Proteins from human HEK293T cell lysate captured by recombinant histone H1.2 versus empty Strep-Tactin beads (1 to 202 of 405)

Recombinant human linker histone H1.2, carrying an N-terminal Strep-tag, was made in bacteria and incubated with HEK293T whole-cell lysate. Bound proteins were recovered on Strep-Tactin resin and eluted with desthiobiotin. Beads incubated with lysate but no bait serve as the background control. Linker histone H1 binds the DNA where it enters and leaves the nucleosome and helps compact chromatin.

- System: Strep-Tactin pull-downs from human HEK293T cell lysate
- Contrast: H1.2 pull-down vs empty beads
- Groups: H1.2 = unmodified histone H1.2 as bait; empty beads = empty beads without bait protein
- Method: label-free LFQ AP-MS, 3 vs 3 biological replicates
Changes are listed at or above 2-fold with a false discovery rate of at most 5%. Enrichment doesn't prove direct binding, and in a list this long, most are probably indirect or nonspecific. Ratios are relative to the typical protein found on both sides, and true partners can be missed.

Of 1580 proteins tested, 405 were enriched.

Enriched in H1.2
- IPO7 Importin-7: 7100-fold, 3/3 agree, q=4e-06
- DCAF1 DDB1- and CUL4-associated factor 1: 5000-fold, 3/3 agree, q=3e-06
- CDK11B Cyclin-dependent kinase 11B: 3000-fold, 3/3 agree, q=0.0001
- SUPT6H Transcription elongation factor SPT6: 1600-fold, 3/3 agree, q=2e-05
- ANP32A Acidic leucine-rich nuclear phosphoprotein 32 family member A: 1300-fold, 3/3 agree, q=2e-06
- AP3B1 AP-3 complex subunit beta-1: 1200-fold, 3/3 agree, q=1e-05
- SART3 Spliceosome associated factor 3, U4/U6 recycling protein: 1200-fold, 3/3 agree, q=4e-06
- PAF1 RNA polymerase II-associated factor 1 homolog: 870-fold, 3/3 agree, q=2e-06
- AP3M1 AP-3 complex subunit mu-1: 830-fold, 3/3 agree, q=4e-05
- CTR9 RNA polymerase-associated protein CTR9 homolog: 820-fold, 3/3 agree, q=8e-06
- AP3D1 AP-3 complex subunit delta-1: 750-fold, 3/3 agree, q=9e-05
- NOA1 Nitric oxide-associated protein 1: 690-fold, 3/3 agree, q=2e-05
- NPM3 Nucleoplasmin-3: 630-fold, 3/3 agree, q=5e-06
- CSNK2A2 Casein kinase II subunit alpha': 570-fold, 3/3 agree, q=4e-06
- UBE2O (E3-independent) E2 ubiquitin-conjugating enzyme: 500-fold, 3/3 agree, q=7e-06
- ANP32B Acidic leucine-rich nuclear phosphoprotein 32 family member B: 440-fold, 3/3 agree, q=3e-06
- CDC16 Cell division cycle protein 16 homolog: 430-fold, 3/3 agree, q=1e-05
- USP34 Ubiquitin carboxyl-terminal hydrolase 34: 420-fold, 3/3 agree, q=0.0002
- MRPL16 Large ribosomal subunit protein uL16m: 410-fold, 3/3 agree, q=3e-05
- MRPS12 Small ribosomal subunit protein uS12m: 400-fold, 3/3 agree, q=0.0005
- SUPT5H Transcription elongation factor SPT5: 400-fold, 3/3 agree, q=0.0001
- MRPS30 Large ribosomal subunit protein mL65: 400-fold, 3/3 agree, q=3e-05
- MRPL11 Large ribosomal subunit protein uL11m: 390-fold, 3/3 agree, q=8e-06
- MDN1 Midasin: 360-fold, 3/3 agree, q=4e-06
- SENP3 Sentrin-specific protease 3: 360-fold, 3/3 agree, q=3e-05
- SLC4A1AP Kanadaptin: 350-fold, 3/3 agree, q=4e-06
- HTATSF1 17S U2 SnRNP complex component HTATSF1: 350-fold, 3/3 agree, q=1e-05
- SAP30BP SAP30-binding protein: 350-fold, 3/3 agree, q=6e-06
- EIF5B Eukaryotic translation initiation factor 5B: 350-fold, 3/3 agree, q=4e-05
- WDR43 WD repeat-containing protein 43: 340-fold, 3/3 agree, q=2e-05
- CSNK2B Casein kinase II subunit beta: 330-fold, 3/3 agree, q=4e-06
- RABL6 Rab-like protein 6: 310-fold, 3/3 agree, q=4e-05
- SUMO1 Small ubiquitin-related modifier 1: 290-fold, 3/3 agree, q=7e-05
- ANAPC5 Anaphase-promoting complex subunit 5: 270-fold, 3/3 agree, q=4e-06
- RPP40 Ribonuclease P protein subunit p40: 270-fold, 3/3 agree, q=8e-06
- ANAPC4 Anaphase-promoting complex subunit 4: 260-fold, 3/3 agree, q=4e-06
- NAP1L4 Nucleosome assembly protein 1-like 4: 260-fold, 3/3 agree, q=4e-06
- POP1 Ribonucleases P/MRP protein subunit POP1: 250-fold, 3/3 agree, q=7e-06
- ANAPC2 Anaphase-promoting complex subunit 2: 240-fold, 3/3 agree, q=5e-05
- LARP7 La-related protein 7: 220-fold, 3/3 agree, q=1e-05
- MRPS15 Small ribosomal subunit protein uS15m: 220-fold, 3/3 agree, q=4e-06
- ANP32E Acidic leucine-rich nuclear phosphoprotein 32 family member E: 200-fold, 3/3 agree, q=4e-06
- KPNA1 Importin subunit alpha-5: 200-fold, 3/3 agree, q=6e-06
- IWS1 Protein IWS1 homolog: 170-fold, 3/3 agree, q=4e-06
- MRPL35 Large ribosomal subunit protein bL35m: 170-fold, 3/3 agree, q=0.0002
- LEO1 RNA polymerase-associated protein LEO1: 160-fold, 3/3 agree, q=4e-06
- VIRMA Protein virilizer homolog: 160-fold, 3/3 agree, q=0.0003
- MRPS18A Large ribosomal subunit protein mL66: 160-fold, 3/3 agree, q=3e-05
- KPNA6 Importin subunit alpha-7: 150-fold, 3/3 agree, q=9e-05
- POLR2J/POLR2J3/POLR2J2 DNA-directed RNA polymerase II subunit RPB11-a: 140-fold, 3/3 agree, q=2e-05
- MRPS33 Small ribosomal subunit protein mS33: 140-fold, 3/3 agree, q=5e-05
- MRPL22 Large ribosomal subunit protein uL22m: 140-fold, 3/3 agree, q=7e-06
- FNTA Protein farnesyltransferase/geranylgeranyltransferase type-1 subunit alpha: 140-fold, 3/3 agree, q=0.0002
- DKC1 H/ACA ribonucleoprotein complex subunit DKC1: 120-fold, 3/3 agree, q=4e-06
- CDC27 Cell division cycle protein 27 homolog: 120-fold, 3/3 agree, q=3e-05
- KPNA3 Importin subunit alpha-4: 120-fold, 3/3 agree, q=8e-06
- CSNK2A1/CSNK2A3 Casein kinase II subunit alpha: 110-fold, 3/3 agree, q=4e-06
- WASHC5 WASH complex subunit 5: 110-fold, 3/3 agree, q=0.02
- CDC73 Parafibromin: 110-fold, 3/3 agree, q=2e-05
- MRPL55 Large ribosomal subunit protein mL55: 100-fold, 3/3 agree, q=4e-06
- MRPL46 Large ribosomal subunit protein mL46: 100-fold, 3/3 agree, q=8e-06
- ZRANB2 Zinc finger Ran-binding domain-containing protein 2: 100-fold, 3/3 agree, q=0.001
- NPM1 Nucleophosmin: 100-fold, 3/3 agree, q=3e-06
- RANGAP1 Ran GTPase-activating protein 1: 100-fold, 3/3 agree, q=2e-05
- NAP1L1 Nucleosome assembly protein 1-like 1: 99-fold, 3/3 agree, q=3e-06
- INTS3 Integrator complex subunit 3: 98-fold, 3/3 agree, q=4e-06
- MRPL40 Large ribosomal subunit protein mL40: 97-fold, 3/3 agree, q=7e-06
- POLR2A DNA-directed RNA polymerase II subunit RPB1: 96-fold, 3/3 agree, q=2e-05
- MRPL54 Large ribosomal subunit protein mL54: 95-fold, 3/3 agree, q=2e-05
- MRPL19 Large ribosomal subunit protein bL19m: 94-fold, 3/3 agree, q=9e-06
- ANAPC11 Anaphase-promoting complex subunit 11: 94-fold, 3/3 agree, q=0.0005
- MRPL4 Large ribosomal subunit protein uL4m: 94-fold, 3/3 agree, q=2e-05
- SRP54 Signal recognition particle subunit SRP54: 91-fold, 3/3 agree, q=0.0002
- POLR2D DNA-directed RNA polymerase II subunit RPB4: 90-fold, 3/3 agree, q=7e-05
- MRPL51 Large ribosomal subunit protein mL51: 89-fold, 3/3 agree, q=2e-05
- AP3S1 AP-3 complex subunit sigma-1: 88-fold, 3/3 agree, q=3e-05
- PRPF4 U4/U6 small nuclear ribonucleoprotein Prp4: 87-fold, 3/3 agree, q=0.0003
- MEPCE 7SK snRNA methylphosphate capping enzyme: 81-fold, 3/3 agree, q=0.0004
- ANAPC1 Anaphase-promoting complex subunit 1: 80-fold, 3/3 agree, q=7e-06
- MRPL50 Large ribosomal subunit protein mL50: 79-fold, 3/3 agree, q=2e-05
- MRPL28 Large ribosomal subunit protein bL28m: 78-fold, 3/3 agree, q=0.0002
- UTP3 Something about silencing protein 10: 74-fold, 3/3 agree, q=0.007
- MRPS16 Small ribosomal subunit protein bS16m: 73-fold, 3/3 agree, q=7e-06
- MRPL15 Large ribosomal subunit protein uL15m: 73-fold, 3/3 agree, q=2e-05
- KPNB1 Importin subunit beta-1: 69-fold, 3/3 agree, q=4e-06
- MRPL34 Large ribosomal subunit protein bL34m: 68-fold, 3/3 agree, q=0.0003
- ANAPC7 Anaphase-promoting complex subunit 7: 68-fold, 3/3 agree, q=2e-05
- MRPL3 Large ribosomal subunit protein uL3m: 67-fold, 3/3 agree, q=2e-05
- MRPL27 Large ribosomal subunit protein bL27m: 65-fold, 3/3 agree, q=2e-05
- MRPL23 Large ribosomal subunit protein uL23m: 63-fold, 3/3 agree, q=0.0001
- MRPL2 Large ribosomal subunit protein uL2m: 62-fold, 3/3 agree, q=4e-05
- UBE2I SUMO-conjugating enzyme UBC9: 62-fold, 3/3 agree, q=2e-05
- MRPL41 Large ribosomal subunit protein mL41: 58-fold, 3/3 agree, q=2e-05
- MRPS2 Small ribosomal subunit protein uS2m: 58-fold, 3/3 agree, q=9e-06
- SET Protein SET: 57-fold, 3/3 agree, q=1e-05
- PPM1G Protein phosphatase 1G: 57-fold, 3/3 agree, q=0.0001
- MRPL33 Large ribosomal subunit protein bL33m: 55-fold, 3/3 agree, q=2e-05
- MRPL39 Large ribosomal subunit protein mL39: 54-fold, 3/3 agree, q=3e-05
- MRPL45 Large ribosomal subunit protein mL45: 53-fold, 3/3 agree, q=2e-05
- MRPL53 Large ribosomal subunit protein mL53: 53-fold, 3/3 agree, q=2e-05
- MRPL21 Large ribosomal subunit protein bL21m: 53-fold, 3/3 agree, q=3e-05
- TOM1L2 TOM1-like protein 2: 52-fold, 3/3 agree, q=0.007
- MRPL58 Large ribosomal subunit protein mL62: 52-fold, 3/3 agree, q=2e-05
- MRPL20 Large ribosomal subunit protein bL20m: 52-fold, 3/3 agree, q=0.0002
- MRPL48 Large ribosomal subunit protein mL48: 52-fold, 3/3 agree, q=1e-05
- MRPL24 Large ribosomal subunit protein uL24m: 51-fold, 3/3 agree, q=2e-05
- KPNA4 Importin subunit alpha-3: 51-fold, 3/3 agree, q=0.0002
- MRPS26 Small ribosomal subunit protein mS26: 48-fold, 3/3 agree, q=2e-05
- NCBP1 Nuclear cap-binding protein subunit 1: 48-fold, 3/3 agree, q=3e-05
- MRPL42 Large ribosomal subunit protein mL42: 47-fold, 3/3 agree, q=3e-05
- REPIN1 DNA-binding protein REPIN1: 47-fold, 3/3 agree, q=0.0002
- DDA1 DET1- and DDB1-associated protein 1: 46-fold, 3/3 agree, q=7e-06
- MRPS9 Small ribosomal subunit protein uS9m: 45-fold, 3/3 agree, q=2e-05
- MRPL1 Large ribosomal subunit protein uL1m: 45-fold, 3/3 agree, q=2e-05
- CUL4B Cullin-4B: 45-fold, 3/3 agree, q=0.001
- MRPL13 Large ribosomal subunit protein uL13m: 44-fold, 3/3 agree, q=2e-05
- MRPL47 Large ribosomal subunit protein uL29m: 43-fold, 3/3 agree, q=2e-05
- PTCD3 Small ribosomal subunit protein mS39: 42-fold, 3/3 agree, q=1e-05
- MRPL18 Large ribosomal subunit protein uL18m: 42-fold, 3/3 agree, q=3e-05
- PNN Pinin: 41-fold, 3/3 agree, q=0.001
- GADD45GIP1 Large ribosomal subunit protein mL64: 41-fold, 3/3 agree, q=2e-05
- MRPL9 Large ribosomal subunit protein bL9m: 40-fold, 3/3 agree, q=5e-05
- CDC23 Cell division cycle protein 23 homolog: 40-fold, 3/3 agree, q=2e-05
- WASHC4 WASH complex subunit 4: 40-fold, 3/3 agree, q=0.02
- ASH2L Set1/Ash2 histone methyltransferase complex subunit ASH2: 39-fold, 3/3 agree, q=2e-05
- MRPL44 Large ribosomal subunit protein mL44: 39-fold, 3/3 agree, q=2e-05
- ANAPC10 Anaphase-promoting complex subunit 10: 39-fold, 3/3 agree, q=3e-05
- MRPL10 Large ribosomal subunit protein uL10m: 38-fold, 3/3 agree, q=2e-05

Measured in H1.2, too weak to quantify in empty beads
- NARS2 Asparaginyl-tRNA synthetase: 3/3 replicates
- PELP1 Proline-, glutamic acid- and leucine-rich protein 1: 3/3 replicates
- MRPL57 Large ribosomal subunit protein mL63: 3/3 replicates
- PPP4R3A Serine/threonine-protein phosphatase 4 regulatory subunit 3A: 3/3 replicates
- SEPSECS O-phosphoseryl-tRNA(Sec) selenium transferase: 3/3 replicates
- CCNL2 Cyclin-L2: 3/3 replicates
- HEATR3 HEAT repeat-containing protein 3: 3/3 replicates
- NOL11 Nucleolar protein 11: 3/3 replicates
- CCNL1 Cyclin-L1: 3/3 replicates
- AP3M2 AP-3 complex subunit mu-2: 3/3 replicates
- UTP15 U3 small nucleolar RNA-associated protein 15 homolog: 3/3 replicates
- RTF1 RNA polymerase-associated protein RTF1 homolog: 3/3 replicates
- ARK2N Protein ARK2N: 3/3 replicates
- AEBP2 Zinc finger protein AEBP2: 3/3 replicates
- SETD1A Histone-lysine N-methyltransferase SETD1A: 3/3 replicates
- SETD1B Histone-lysine N-methyltransferase SETD1B: 3/3 replicates
- RPP38 Ribonuclease P protein subunit p38: 3/3 replicates
- PRPF38A Pre-mRNA-splicing factor 38A: 3/3 replicates
- KPNA5 Importin subunit alpha-6: 3/3 replicates
- RPP14 Ribonuclease P protein subunit p14: 3/3 replicates
- INTS13 Integrator complex subunit 13: 3/3 replicates
- ZC3H13 Zinc finger CCCH domain-containing protein 13: 3/3 replicates
- MPHOSPH10 U3 small nucleolar ribonucleoprotein protein MPP10: 3/3 replicates
- RPP21 Ribonuclease P protein subunit p21: 3/3 replicates
- CDK11A Cyclin-dependent kinase 11A: 3/3 replicates
- NOL9 Polynucleotide 5'-hydroxyl-kinase NOL9: 3/3 replicates
- GAR1 H/ACA ribonucleoprotein complex subunit 1: 3/3 replicates
- AGTPBP1 Cytosolic carboxypeptidase 1: 3/3 replicates
- FZR1 Fizzy-related protein homolog: 3/3 replicates
- CENPB Major centromere autoantigen B: 3/3 replicates
- TRIM26 Tripartite motif-containing protein 26: 3/3 replicates
- FTL Ferritin light chain: 3/3 replicates
- SUPT16H FACT complex subunit SPT16: 3/3 replicates
- TOE1 Target of EGR1 protein 1: 3/3 replicates
- ITPRID2 Protein ITPRID2: 3/3 replicates
- PAXIP1 PAX-interacting protein 1: 3/3 replicates
- CUL4A Cullin-4A: 3/3 replicates
- PAGR1 PAXIP1-associated glutamate-rich protein 1: 3/3 replicates
- PURA Transcriptional activator protein Pur-alpha: 3/3 replicates
- RRP9 U3 small nucleolar RNA-interacting protein 2: 3/3 replicates
- TMCO6 Transmembrane and coiled-coil domain-containing protein 6: 3/3 replicates
- CSPG4 Chondroitin sulfate proteoglycan 4: 3/3 replicates
- METTL15 12S rRNA N(4)-cytidine methyltransferase METTL15: 3/3 replicates
- SART3: 3/3 replicates
- FEM1B Protein fem-1 homolog B: 3/3 replicates
- INTS11 Integrator complex subunit 11: 3/3 replicates
- TSPYL2 Testis-specific Y-encoded-like protein 2: 3/3 replicates
- CRY1 Cryptochrome-1: 3/3 replicates
- CDYL2 Chromodomain Y-like protein 2: 3/3 replicates
- H1-1 Histone H1.1: 3/3 replicates
- SIRT1 NAD-dependent protein deacetylase sirtuin-1: 3/3 replicates
- JMJD6 Bifunctional arginine demethylase and lysyl-hydroxylase JMJD6: 3/3 replicates
- NABP2 SOSS complex subunit B1: 3/3 replicates
- MLLT1 Protein ENL: 3/3 replicates
- INTS6L Integrator complex subunit 6-like: 3/3 replicates
- INTS15 Integrator complex subunit 15: 3/3 replicates
- NSUN4 5-cytosine rRNA methyltransferase NSUN4: 3/3 replicates
- PER1 Period circadian protein homolog 1: 3/3 replicates
- IFIT5 Interferon-induced protein with tetratricopeptide repeats 5: 3/3 replicates
- ACTR6 Actin-related protein 6: 3/3 replicates
- CHD9 Chromodomain-helicase-DNA-binding protein 9: 3/3 replicates
- EPHB2 Ephrin type-B receptor 2: 3/3 replicates
- TGS1 Trimethylguanosine synthase: 3/3 replicates
- STAU1 Double-stranded RNA-binding protein Staufen homolog 1: 3/3 replicates
- ESRRA Steroid hormone receptor ERR1: 3/3 replicates
- COPS9 COP9 signalosome complex subunit 9: 3/3 replicates
- C18orf21 UPF0711 protein C18orf21: 3/3 replicates
- RPP25 Ribonuclease P protein subunit p25: 3/3 replicates
- CFAP410 Cilia- and flagella-associated protein 410: 3/3 replicates
- DDX20 Probable ATP-dependent RNA helicase DDX20: 3/3 replicates
- RPL7L1 Ribosomal protein uL30-like: 3/3 replicates
- USP4 Ubiquitin carboxyl-terminal hydrolase 4: 3/3 replicates
- TAF2 Transcription initiation factor TFIID subunit 2: 3/3 replicates
- NOL12 Nucleolar protein 12: 3/3 replicates

Enriched proteins include the PAF1 transcription elongation complex (PAF1, CTR9, RTF1), the elongation factors SPT5 and SPT6, histone chaperones such as ANP32A, ANP32B and NPM3, AP-3 adaptor subunits, and several mitochondrial ribosomal proteins. H1 is a very basic protein, so some captured proteins may be bound indirectly through nucleic acid. Because the control is empty beads with near-background signal, very large fold values mainly mean the protein was barely seen without bait.